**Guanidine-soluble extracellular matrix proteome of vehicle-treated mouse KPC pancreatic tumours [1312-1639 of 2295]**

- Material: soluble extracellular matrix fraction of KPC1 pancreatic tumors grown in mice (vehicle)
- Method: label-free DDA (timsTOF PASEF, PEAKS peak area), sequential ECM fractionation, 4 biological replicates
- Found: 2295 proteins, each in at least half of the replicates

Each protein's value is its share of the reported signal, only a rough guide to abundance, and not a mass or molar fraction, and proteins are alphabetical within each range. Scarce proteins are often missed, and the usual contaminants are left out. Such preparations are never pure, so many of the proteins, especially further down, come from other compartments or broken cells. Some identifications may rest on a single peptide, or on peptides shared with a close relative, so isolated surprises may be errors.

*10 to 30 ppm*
- Gamma-adducin (Add3)  usual location: cytoplasm and cytoskeleton
- Adenylosuccinate synthetase isozyme 2 (Adss2)  usual location: cytoplasm and mitochondrion
- Protein ELYS (Ahctf1)  usual location: chromosome and centromere
- AH receptor-interacting protein (Aip)  usual location: cytoplasm
- Rho GDP-dissociation inhibitor 1 (Arhgdia)  usual location: cytoplasm
- Rho guanine nucleotide exchange factor 1 (Arhgef1)  usual location: cytoplasm and membrane
- Outer mitochondrial transmembrane helix translocase (Atad1)  usual location: mitochondrion and peroxisome
- Ribosome biogenesis protein BOP1 (Bop1)  usual location: nucleus and nucleolus
- Breast cancer metastasis-suppressor 1-like protein (Brms1l)  usual location: nucleus
- Cyclin-dependent kinase 11B (Cdk11b)
- Chitinase-like protein 3 (Chil3)  usual location: secreted and rough endoplasmic reticulum lumen
- CAP-Gly domain-containing linker protein 1 (Clip1)  usual location: cytoplasm and cytoskeleton
- Collagen alpha-1(XX) chain (Col20a1)  usual location: secreted and extracellular space
- Coronin-1C (Coro1c)  usual location: cell membrane and cell projection
- Probable ATP-dependent RNA helicase DDX20 (Ddx20)  usual location: cytoplasm and nucleus
- Eukaryotic translation initiation factor 2 subunit 2 (Eif2s2)  usual location: cytoplasm and cytosol
- S-formylglutathione hydrolase (Esd)  usual location: cytoplasm and cytoplasmic vesicle
- Fibronectin type III domain-containing protein 3B (Fndc3b)  usual location: membrane
- ARF GTPase-activating protein GIT1 (Git1)  usual location: cytoplasm and presynapse
- Histone H1.2 (H1-2)  usual location: nucleus and chromosome
- Hemoglobin subunit beta-2 (Hbb-b2)
- Latexin (Lxn)  usual location: cytoplasm
- Metaxin-2 (Mtx2)  usual location: mitochondrion
- Vesicle-fusing ATPase (Nsf)  usual location: cytoplasm
- Oxysterol-binding protein 1 (Osbp)  usual location: cytoplasm and cytosol
- Prolyl 4-hydroxylase subunit alpha-2 (P4ha2)  usual location: endoplasmic reticulum
- ATP-dependent 6-phosphofructokinase, liver type (Pfkl)  usual location: cytoplasm
- Double-strand-break repair protein rad21 homolog (Rad21)  usual location: nucleus and chromosome
- RNA-binding protein 15 (Rbm15)  usual location: nucleus and nucleoplasm
- RNA-binding protein 3 (Rbm3)  usual location: nucleus and cytoplasm
- RNA-binding motif protein, X-linked 2 (Rbmx2)  usual location: nucleus
- RRP15-like protein (Rrp15)
- Ribosomal L1 domain-containing protein 1 (Rsl1d1)  usual location: nucleus and nucleolus
- Leukocyte elastase inhibitor A (Serpinb1a)  usual location: secreted and cytoplasm
- Superkiller complex protein 8 (Skic8)  usual location: nucleus and cytoplasm
- Spartin (Spart)  usual location: cytoplasm and midbody
- Mitochondrial import inner membrane translocase subunit Tim23 (Timm23)  usual location: mitochondrion
- Heat shock protein 75 kDa, mitochondrial (Trap1)  usual location: mitochondrion
- Cytochrome b-c1 complex subunit 8 (Uqcrq)  usual location: mitochondrion
- Ubiquitin carboxyl-terminal hydrolase 47 (Usp47)  usual location: cytoplasm
- Prefoldin subunit 3 (Vbp1)  usual location: cytoplasm and nucleus
- Actin-binding protein WASF2 (Wasf2)  usual location: cytoplasm and cytoskeleton

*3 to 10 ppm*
- AP2-associated protein kinase 1 (Aak1)  usual location: cell membrane and membrane
- ABI gene family member 3 (Abi3)  usual location: cytoplasm
- Actin-binding LIM protein 1 (Ablim1)  usual location: cytoplasm and cytoskeleton
- Very long-chain specific acyl-CoA dehydrogenase, mitochondrial (Acadvl)  usual location: mitochondrion
- Activity-dependent neuroprotector homeobox protein (Adnp)  usual location: nucleus and chromosome
- Afadin (Afdn)  usual location: cell junction and adherens junction
- Mitochondrial inner membrane m-AAA protease component AFG3L1 (Afg3l1)  usual location: mitochondrion
- Acylglycerol kinase, mitochondrial (Agk)  usual location: mitochondrion
- Transcription factor Gibbin (Ahdc1)  usual location: nucleus and chromosome
- GTP:AMP phosphotransferase AK3, mitochondrial (Ak3)  usual location: mitochondrion
- Proline-rich AKT1 substrate 1 (Akt1s1)  usual location: cytoplasm and cytosol
- 4-trimethylaminobutyraldehyde dehydrogenase (Aldh9a1)  usual location: cytoplasm and cytosol
- Ankyrin-1 (Ank1)  usual location: cytoplasm and cytoskeleton
- Rabankyrin-5 (Ankfy1)  usual location: cytoplasm and endosome membrane
- Adenine phosphoribosyltransferase (Aprt)  usual location: cytoplasm
- ADP-ribosylation factor 3 (Arf3)  usual location: Golgi and cytoplasm
- Rho guanine nucleotide exchange factor 40 (Arhgef40)  usual location: cytoplasm
- Actin-related protein 2/3 complex subunit 5 (Arpc5)  usual location: cytoplasm and cytoskeleton
- ATP synthase F(0) complex subunit k, mitochondrial (Atp5mk)  usual location: mitochondrion
- Cell death regulator Aven (Aven)  usual location: endomembrane system
- BAR/IMD domain-containing adapter protein 2 (Baiap2)  usual location: cytoplasm and membrane
- Dual E2 ubiquitin-conjugating enzyme/E3 ubiquitin-protein ligase BIRC6 (Birc6)  usual location: Golgi and endosome
- C4b-binding protein (C4bpa)  usual location: secreted
- Soluble calcium-activated nucleotidase 1 (Cant1)  usual location: endoplasmic reticulum and Golgi
- Protein CASC3 (Casc3)  usual location: cytoplasm and perinuclear region
- Caspase-3 (Casp3)  usual location: cytoplasm
- Caspase-6 (Casp6)  usual location: cytoplasm and nucleus
- Coiled-coil domain-containing protein 88B (Ccdc88b)  usual location: membrane and cytoplasm
- Coiled-coil domain-containing protein 91 (Ccdc91)  usual location: membrane and Golgi
- Serine/threonine-protein kinase MRCK beta (Cdc42bpb)  usual location: cytoplasm and cell membrane
- Centromere protein V (Cenpv)  usual location: chromosome and centromere
- Centrosomal protein of 131 kDa (Cep131)  usual location: cytoplasm and cytoskeleton
- Centrosome-associated protein CEP250 (Cep250)  usual location: cytoplasm and perinuclear region
- Centrin-2 (Cetn2)  usual location: cytoplasm and cytoskeleton
- Craniofacial development protein 1 (Cfdp1)  usual location: chromosome and centromere
- Chromosome alignment-maintaining phosphoprotein 1 (Champ1)  usual location: nucleus and chromosome
- Charged multivesicular body protein 3 (Chmp3)  usual location: cytoplasm and cytosol
- Calcineurin B homologous protein 1 (Chp1)  usual location: nucleus and cytoplasm
- Creatine kinase B-type (Ckb)  usual location: cytoplasm and cytosol
- CAP-Gly domain-containing linker protein 2 (Clip2)  usual location: cytoplasm and cytoskeleton
- Protein canopy homolog 2 (Cnpy2)  usual location: endoplasmic reticulum
- Collagen alpha-3(IV) chain (Col4a3)  usual location: secreted and extracellular space
- COP9 signalosome complex subunit 4 (Cops4)  usual location: cytoplasm and nucleus
- COP9 signalosome complex subunit 8 (Cops8)  usual location: cytoplasm and nucleus
- Cleavage and polyadenylation specificity factor subunit 4 (Cpsf4)  usual location: nucleus
- Crk-like protein (Crkl)
- RNA polymerase-associated protein CTR9 homolog (Ctr9)  usual location: nucleus
- Cathepsin Z (Ctsz)  usual location: lysosome
- DDB1- and CUL4-associated factor 8 (Dcaf8)  usual location: nucleus and cytoplasm
- ATP-dependent RNA helicase DDX19A (Ddx19a)  usual location: cytoplasm and nucleus
- DnaJ homolog subfamily C member 11 (Dnajc11)  usual location: mitochondrion
- DnaJ homolog subfamily C member 7 (Dnajc7)  usual location: cytoplasm and nucleus
- Docking protein 1 (Dok1)  usual location: cytoplasm and nucleus
- Histone-lysine N-methyltransferase EHMT1 (Ehmt1)  usual location: nucleus and chromosome
- Eukaryotic translation initiation factor 3 subunit M (Eif3m)  usual location: cytoplasm
- Eukaryotic translation initiation factor 4 gamma 2 (Eif4g2)
- Eukaryotic translation initiation factor 5 (Eif5)  usual location: cytoplasm
- EARP and GARP complex-interacting protein 1 (Eipr1)  usual location: Golgi
- Epidermal growth factor receptor kinase substrate 8-like protein 2 (Eps8l2)  usual location: cytoplasm and cell projection
- ERO1-like protein alpha (Ero1a)  usual location: endoplasmic reticulum and Golgi
- FAS-associated factor 2 (Faf2)  usual location: cytoplasm and lipid droplet
- Phenylalanine--tRNA ligase alpha subunit (Farsa)  usual location: cytoplasm
- Peptidyl-prolyl cis-trans isomerase FKBP11 (Fkbp11)  usual location: membrane
- Peptidyl-prolyl cis-trans isomerase FKBP4 (Fkbp4)  usual location: cytoplasm and cytosol
- Formin-binding protein 4 (Fnbp4)
- Forkhead box protein K1 (Foxk1)  usual location: nucleus and cytoplasm
- Forkhead box protein P1 (Foxp1)  usual location: nucleus
- Protein FRG1 (Frg1)  usual location: nucleus and cajal body
- Follistatin-related protein 1 (Fstl1)  usual location: secreted
- pre-rRNA 2'-O-ribose RNA methyltransferase FTSJ3 (Ftsj3)  usual location: nucleus and nucleolus
- Galactokinase (Galk1)
- Transcriptional repressor p66 alpha (Gatad2a)  usual location: nucleus and chromosome
- Guanylate-binding protein 2 (Gbp2)  usual location: cytoplasmic vesicle membrane and Golgi
- 2-amino-3-ketobutyrate coenzyme A ligase, mitochondrial (Gcat)  usual location: mitochondrion and nucleus
- ATPase GET3 (Get3)  usual location: cytoplasm and endoplasmic reticulum
- Glutamine--fructose-6-phosphate aminotransferase [isomerizing] 1 (Gfpt1)
- Golgi apparatus protein 1 (Glg1)  usual location: cell membrane and Golgi
- Glutaredoxin-related protein 5, mitochondrial (Glrx5)  usual location: mitochondrion
- Golgin subfamily A member 5 (Golga5)  usual location: Golgi
- Progranulin (Grn)  usual location: secreted and lysosome
- GrpE protein homolog 1, mitochondrial (Grpel1)  usual location: mitochondrion
- GTP-binding protein 1 (Gtpbp1)  usual location: cytoplasm
- Glycogenin-1 (Gyg1)  usual location: cytoplasm and nucleus
- Hepatoma-derived growth factor-related protein 2 (Hdgfl2)  usual location: cytoplasm and nucleus
- Protein HEXIM1 (Hexim1)  usual location: nucleus and cytoplasm
- Adenosine 5'-monophosphoramidase HINT1 (Hint1)  usual location: cytoplasm and nucleus
- Signal peptide peptidase (Hm13)  usual location: endoplasmic reticulum and membrane
- Protein Hook homolog 2 (Hook2)  usual location: cytoplasm and cytoskeleton
- Peroxisomal multifunctional enzyme type 2 (Hsd17b4)  usual location: peroxisome
- Heat shock 70 kDa protein 14 (Hspa14)  usual location: cytoplasm and cytosol
- Heat shock 70 kDa protein 1B (Hspa1b)  usual location: cytoplasm and cytoskeleton
- Serine protease HTRA2, mitochondrial (Htra2)  usual location: mitochondrion
- E3 ubiquitin-protein ligase HUWE1 (Huwe1)  usual location: cytoplasm and nucleus
- Interferon-activable protein 204 (Ifi204)  usual location: nucleus and nucleolus
- Immunoglobulin-binding protein 1 (Igbp1)  usual location: cytoplasm
- Inhibitor of nuclear factor kappa-B kinase subunit beta (Ikbkb)  usual location: cytoplasm and nucleus
- Interleukin enhancer-binding factor 3 (Ilf3)  usual location: nucleus and nucleolus
- Inositol monophosphatase 1 (Impa1)  usual location: cytoplasm
- Integrator complex subunit 13 (IntS13)  usual location: nucleus and cytoplasm
- Interferon-stimulated gene 20 kDa protein (Isg20)  usual location: nucleus and nucleolus
- Integrin beta-1 (Itgb1)  usual location: cell membrane and cell projection
- Intersectin-1 (Itsn1)  usual location: endomembrane system and synapse
- Intersectin-2 (Itsn2)  usual location: cytoplasm
- Junctional cadherin 5-associated protein (Jcad)  usual location: cell junction and adherens junction
- Jupiter microtubule associated homolog 2 (Jpt2)  usual location: cytoplasm and nucleus
- BTB/POZ domain-containing protein KCTD12 (Kctd12)  usual location: presynaptic cell membrane and postsynaptic cell membrane
- Kinesin-like protein KIFC1 (Kifc1)  usual location: nucleus and cytoplasm
- Kinesin light chain 2 (Klc2)  usual location: cytoplasm and cytoskeleton
- La-related protein 7 (Larp7)  usual location: nucleus and nucleoplasm
- Lysyl oxidase homolog 3 (Loxl3)  usual location: secreted and extracellular space
- Leucine-rich repeat-containing protein 25 (Lrrc25)  usual location: membrane and cytoplasm
- Protein LSM14 homolog A (Lsm14a)  usual location: cytoplasm and p-body
- U6 snRNA-associated Sm-like protein LSm5 (Lsm5)  usual location: nucleus
- Leucine zipper putative tumor suppressor 2 (Lzts2)  usual location: cytoplasm and cytoskeleton
- Microtubule-actin cross-linking factor 1, isoforms 1/2/3/4 (Macf1)  usual location: cytoplasm and cytoskeleton
- Mitogen-activated protein kinase kinase kinase kinase 4 (Map4k4)  usual location: cytoplasm
- Methionine adenosyltransferase 2 subunit beta (Mat2b)
- Methylcrotonoyl-CoA carboxylase subunit alpha, mitochondrial (Mccc1)  usual location: mitochondrion
- Methylcrotonoyl-CoA carboxylase beta chain, mitochondrial (Mccc2)  usual location: mitochondrion
- Calcium uniporter protein, mitochondrial (Mcu)  usual location: mitochondrion
- Glutathione S-transferase 3, mitochondrial (Mgst3)  usual location: mitochondrion
- Proliferation marker protein Ki-67 (Mki67)  usual location: chromosome and nucleus
- Malectin (Mlec)  usual location: endoplasmic reticulum
- Matrix metalloproteinase-9 (Mmp9)  usual location: secreted and extracellular space
- MOB-like protein phocein (Mob4)  usual location: cytoplasm and perinuclear region
- U3 small nucleolar ribonucleoprotein protein MPP10 (Mphosph10)  usual location: nucleus and nucleolus
- Large ribosomal subunit protein bL12m (Mrpl12)  usual location: mitochondrion
- Large ribosomal subunit protein bL21m (Mrpl21)  usual location: mitochondrion
- Large ribosomal subunit protein bL27m (Mrpl27)  usual location: mitochondrion
- Cytochrome c oxidase subunit 3 (mt-Co3)  usual location: mitochondrion
- Monofunctional C1-tetrahydrofolate synthase, mitochondrial (Mthfd1l)  usual location: mitochondrion
- Unconventional myosin-IXb (Myo9b)  usual location: cytoplasm and cell cortex
- Nucleosome assembly protein 1-like 4 (Nap1l4)  usual location: nucleus and cytoplasm
- Condensin complex subunit 2 (Ncaph)  usual location: nucleus and cytoplasm
- Neutrophil cytosol factor 1 (Ncf1)  usual location: cytoplasm and cytosol
- Neutrophil cytosol factor 2 (Ncf2)  usual location: cytoplasm
- Neutrophil cytosol factor 4 (Ncf4)  usual location: cytoplasm and cytosol
- Nicastrin (Ncstn)  usual location: membrane and cytoplasmic vesicle membrane
- NADH dehydrogenase [ubiquinone] 1 alpha subcomplex subunit 7 (Ndufa7)  usual location: mitochondrion
- NADH dehydrogenase [ubiquinone] 1 subunit C2 (Ndufc2)  usual location: mitochondrion
- Nuclear transcription factor Y subunit beta (Nfyb)  usual location: nucleus
- Na(+)/H(+) exchange regulatory cofactor NHE-RF2 (Nherf2)  usual location: endomembrane system and nucleus
- NHS-like protein 3 (Nhsl3)
- NF-kappa-B inhibitor-interacting Ras-like protein 2 (Nkiras2)  usual location: cytoplasm
- Nucleoside diphosphate kinase A (Nme1)  usual location: cytoplasm and nucleus
- N-myc-interactor (Nmi)  usual location: cytoplasm and nucleus
- Nucleolar and coiled-body phosphoprotein 1 (Nolc1)  usual location: nucleus and nucleolus
- 28S rRNA (cytosine-C(5))-methyltransferase (Nop2)  usual location: nucleus and nucleolus
- Ribosome biogenesis protein NOP53 (Nop53)  usual location: nucleus and nucleolus
- Nuclear receptor-binding protein (Nrbp1)  usual location: cytoplasm and cell cortex
- NEDD8 ultimate buster 1 (Nub1)  usual location: nucleus
- Nucleobindin-2 (Nucb2)  usual location: cytoplasm and perikaryon
- Nuclear migration protein nudC (Nudc)  usual location: cytoplasm and cytoskeleton
- Obscurin (Obscn)  usual location: cytoplasm and myofibril
- Optineurin (Optn)  usual location: cytoplasm and perinuclear region
- Alpha-1-acid glycoprotein 2 (Orm2)  usual location: secreted
- Oligosaccharyltransferase complex subunit OSTC (Ostc)  usual location: endoplasmic reticulum and membrane
- Osteopetrosis-associated transmembrane protein 1 (Ostm1)  usual location: lysosome
- Serine/threonine-protein kinase OSR1 (Oxsr1)  usual location: cytoplasm
- Proliferation-associated protein 2G4 (Pa2g4)  usual location: cytoplasm and nucleus
- Platelet-activating factor acetylhydrolase IB subunit beta (Pafah1b1)  usual location: cytoplasm and cytoskeleton
- Serine/threonine-protein kinase PAK 2 (Pak2)  usual location: cytoplasm and nucleus
- PDZ and LIM domain protein 4 (Pdlim4)  usual location: cytoplasm and cytoskeleton
- Peflin (Pef1)  usual location: cytoplasm and endoplasmic reticulum
- Peroxisomal membrane protein PEX14 (Pex14)  usual location: peroxisome
- Membrane-associated progesterone receptor component 2 (Pgrmc2)  usual location: membrane and nucleus
- PHD finger protein 10 (Phf10)  usual location: nucleus
- PHD and RING finger domain-containing protein 1 (Phrf1)
- Serine/threonine-protein kinase N1 (Pkn1)  usual location: cytoplasm and nucleus
- Placenta-specific gene 8 protein (Plac8)
- 1-phosphatidylinositol 4,5-bisphosphate phosphodiesterase beta-3 (Plcb3)  usual location: cytoplasm and membrane
- Pleckstrin homology domain-containing family G member 3 (Plekhg3)  usual location: cytoplasm and cytoskeleton
- DNA-directed RNA polymerases I, II, and III subunit RPABC1 (Polr2e)  usual location: nucleus and nucleolus
- DNA-directed RNA polymerases I, II, and III subunit RPABC3 (Polr2h)  usual location: nucleus and nucleolus
- Nuclear envelope pore membrane protein POM 121 (Pom121)  usual location: nucleus and nuclear pore complex
- Serum paraoxonase/arylesterase 2 (Pon2)  usual location: membrane
- Inorganic pyrophosphatase (Ppa1)  usual location: cytoplasm
- Liprin-alpha-3 (Ppfia3)  usual location: cytoplasm and cytoplasmic vesicle
- Serine/threonine-protein phosphatase PP1-gamma catalytic subunit (Ppp1cc)  usual location: cytoplasm and nucleus
- Serine/threonine-protein phosphatase 1 regulatory subunit 10 (Ppp1r10)  usual location: nucleus and chromosome
- RelA-associated inhibitor (Ppp1r13l)  usual location: cytoplasm and nucleus
- Serine/threonine-protein phosphatase 6 catalytic subunit (Ppp6c)  usual location: mitochondrion and cytoplasm
- cAMP-dependent protein kinase type II-beta regulatory subunit (Prkar2b)  usual location: cytoplasm and cell membrane
- Protein kinase C beta type (Prkcb)  usual location: cytoplasm and nucleus
- Interferon-inducible double-stranded RNA-dependent protein kinase activator A (Prkra)  usual location: cytoplasm and perinuclear region
- U4/U6 small nuclear ribonucleoprotein Prp31 (Prpf31)  usual location: nucleus and cajal body
- Protein PRRC2A (Prrc2a)  usual location: cytoplasm and nucleus
- Prosaposin (Psap)  usual location: secreted and lysosome
- Proteasome subunit alpha type-4 (Psma4)  usual location: cytoplasm and nucleus
- Proteasome subunit beta type-10 (Psmb10)  usual location: cytoplasm and nucleus
- 26S proteasome non-ATPase regulatory subunit 3 (Psmd3)
- Tyrosine-protein phosphatase non-receptor type 1 (Ptpn1)  usual location: endoplasmic reticulum
- Tyrosine-protein phosphatase non-receptor type 12 (Ptpn12)  usual location: cytoplasm and cell junction
- Tyrosine-protein phosphatase non-receptor type 23 (Ptpn23)  usual location: nucleus and cytoplasm
- Ras-related protein Rab-5C (Rab5c)  usual location: cell membrane and early endosome membrane
- Ras-related C3 botulinum toxin substrate 2 (Rac2)  usual location: cytoplasm and membrane
- Ran-binding protein 10 (Ranbp10)  usual location: cytoplasm and nucleus
- Ran-binding protein 9 (Ranbp9)  usual location: cytoplasm and cell membrane
- Ras-related protein Rap-1b (Rap1b)  usual location: cell membrane and cytoplasm
- E3 ubiquitin-protein ligase RBBP6 (Rbbp6)  usual location: nucleus and nucleolus
- RNA-binding protein 28 (Rbm28)  usual location: nucleus and nucleolus
- RNA-binding protein 4 (Rbm4)  usual location: nucleus and nucleolus
- RNA-binding protein 5 (Rbm5)  usual location: nucleus
- RNA-binding motif, single-stranded-interacting protein 2 (Rbms2)  usual location: nucleus
- Ras and Rab interactor 1 (Rin1)  usual location: cytoplasm and membrane
- Replication protein A 14 kDa subunit (Rpa3)  usual location: nucleus
- Ribosomal protein eL22-like 1 (Rpl22l1)
- Ribosomal protein S6 kinase alpha-1 (Rps6ka1)  usual location: nucleus and cytoplasm
- Ribosome biogenesis regulatory protein homolog (Rrs1)  usual location: nucleus and nucleolus
- Probable ribosome biogenesis protein RLP24 (Rsl24d1)  usual location: nucleus and nucleolus
- Serum amyloid A-1 protein (Saa1)  usual location: secreted
- Histone deacetylase complex subunit SAP18 (Sap18)  usual location: nucleus and cytoplasm
- SAP30-binding protein (Sap30bp)  usual location: nucleus
- Serine--tRNA ligase, cytoplasmic (Sars1)  usual location: cytoplasm and nucleus
- Alpha-1-antitrypsin 1-1 (Serpina1a)  usual location: secreted
- Alpha-1-antitrypsin 1-4 (Serpina1d)  usual location: secreted
- Alpha-1-antitrypsin 1-5 (Serpina1e)  usual location: secreted
- Plasma protease C1 inhibitor (Serping1)  usual location: secreted
- Adapter Sh3bgrl (Sh3bgrl)  usual location: cytoplasm and cytosol
- SH3 and PX domain-containing protein 2B (Sh3pxd2b)  usual location: cytoplasm and cell projection
- Amino acid transporter heavy chain SLC3A2 (Slc3a2)  usual location: apical cell membrane and cell membrane
- Mothers against decapentaplegic homolog 2 (Smad2)  usual location: cytoplasm and nucleus
- SWI/SNF-related matrix-associated actin-dependent regulator of chromatin subfamily B member 1 (Smarcb1)  usual location: nucleus
- SWI/SNF-related matrix-associated actin-dependent regulator of chromatin subfamily D member 2 (Smarcd2)  usual location: nucleus
- Structural maintenance of chromosomes protein 2 (Smc2)  usual location: nucleus and cytoplasm
- Structural maintenance of chromosomes flexible hinge domain-containing protein 1 (Smchd1)  usual location: chromosome
- Synaptosomal-associated protein 29 (Snap29)  usual location: cytoplasm and Golgi
- NHP2-like protein 1 (Snu13)  usual location: nucleus and nucleolus
- Sorting nexin-1 (Snx1)  usual location: endosome membrane and Golgi
- Sorting nexin-18 (Snx18)  usual location: endomembrane system and endosome membrane
- Superoxide dismutase [Cu-Zn] (Sod1)  usual location: cytoplasm and nucleus
- Cytospin-A (Specc1l)  usual location: cytoplasm and cytoskeleton
- Spectrin alpha chain, erythrocytic 1 (Spta1)  usual location: cytoplasm and cytoskeleton
- Signal transducing adapter molecule 2 (Stam2)  usual location: cytoplasm and early endosome membrane
- Double-stranded RNA-binding protein Staufen homolog 1 (Stau1)  usual location: cytoplasm and rough endoplasmic reticulum
- Stromal interaction molecule 2 (Stim2)  usual location: endoplasmic reticulum
- Serine/threonine-protein kinase 4 (Stk4)  usual location: cytoplasm and nucleus
- Striatin-3 (Strn3)  usual location: cytoplasm and membrane
- Striatin-4 (Strn4)  usual location: cytoplasm and membrane
- Sin3 histone deacetylase corepressor complex component SDS3 (Suds3)  usual location: nucleus
- Transcription elongation factor SPT4-B (Supt4h1b)  usual location: nucleus
- Transforming acidic coiled-coil-containing protein 2 (Tacc2)  usual location: cytoplasm and nucleus
- Transcription initiation factor TFIID subunit 10 (Taf10)  usual location: nucleus
- Inactive serine/threonine-protein kinase TEX14 (Tex14)  usual location: cytoplasm and midbody
- Thrombospondin-3 (Thbs3)
- Mitochondrial import inner membrane translocase subunit Tim10 (Timm10)  usual location: mitochondrion
- Transmembrane emp24 domain-containing protein 3 (Tmed3)  usual location: endoplasmic reticulum and Golgi
- Transmembrane emp24 domain-containing protein 9 (Tmed9)  usual location: endoplasmic reticulum and Golgi
- Transmembrane protein 43 (Tmem43)  usual location: endoplasmic reticulum and nucleus
- DNA topoisomerase 2-beta (Top2b)  usual location: nucleus and nucleolus
- Cellular tumor antigen p53 (Tp53)  usual location: cytoplasm and nucleus
- Tumor protein D52 (Tpd52)
- Tropomyosin beta chain (Tpm2)  usual location: cytoplasm and cytoskeleton
- Tripeptidyl-peptidase 1 (Tpp1)  usual location: lysosome and melanosome
- E3 ubiquitin-protein ligase TRIM32 (Trim32)  usual location: cytoplasm
- E3 ubiquitin-protein ligase TRIM33 (Trim33)  usual location: nucleus
- Tetratricopeptide repeat protein 1 (Ttc1)
- Tubulin beta-2A chain (Tubb2a)  usual location: cytoplasm and cytoskeleton
- Tubulin beta-2B chain (Tubb2b)  usual location: cytoplasm and cytoskeleton
- Tubulin beta-4A chain (Tubb4a)  usual location: cytoplasm and cytoskeleton
- Thioredoxin reductase 1, cytoplasmic (Txnrd1)  usual location: cytoplasm
- Uveal autoantigen with coiled-coil domains and ankyrin repeats (Uaca)  usual location: nucleus and cytoplasm
- SUMO-activating enzyme subunit 2 (Uba2)  usual location: cytoplasm and nucleus
- Ubiquitin-like modifier-activating enzyme 6 (Uba6)
- Ubiquilin-4 (Ubqln4)  usual location: nucleus and cytoplasm
- Ubiquitin recognition factor in ER-associated degradation protein 1 (Ufd1)  usual location: nucleus and cytoplasm
- Cytochrome b-c1 complex subunit 9 (Uqcr10)  usual location: mitochondrion
- Ubiquitin carboxyl-terminal hydrolase 15 (Usp15)  usual location: cytoplasm and nucleus
- Ubiquitin carboxyl-terminal hydrolase 7 (Usp7)  usual location: nucleus and cytoplasm
- U3 small nucleolar RNA-associated protein 14 homolog A (Utp14a)  usual location: nucleus and nucleolus
- Vacuolar protein sorting-associated protein 37B (Vps37b)  usual location: late endosome membrane
- von Willebrand factor (Vwf)  usual location: secreted and extracellular space
- WASH complex subunit 2 (Washc2)  usual location: early endosome membrane and cell membrane
- WASH complex subunit 3 (Washc3)  usual location: early endosome
- WW domain-binding protein 11 (Wbp11)  usual location: nucleus and cytoplasm
- Ribosome biogenesis protein WDR12 (Wdr12)  usual location: nucleus and nucleolus
- WD repeat-containing protein 37 (Wdr37)  usual location: cytoplasm and nucleus
- WD repeat-containing protein 46 (Wdr46)  usual location: nucleus and nucleolus
- WD repeat-containing protein 82 (Wdr82)  usual location: nucleus and chromosome
- Serine/threonine-protein kinase WNK1 (Wnk1)  usual location: cytoplasm and nucleus
- 5'-3' exoribonuclease 2 (Xrn2)  usual location: nucleus and nucleolus
- YTH domain-containing protein 1 (Ythdc1)  usual location: nucleus
- YTH domain-containing family protein 2 (Ythdf2)  usual location: cytoplasm and cytosol
- Zinc finger CCCH domain-containing protein 4 (Zc3h4)  usual location: chromosome
- Zinc finger protein 22 (Znf22)  usual location: nucleus
- Zinc-regulated GTPase metalloprotein activator 1 (Zng1)  usual location: nucleus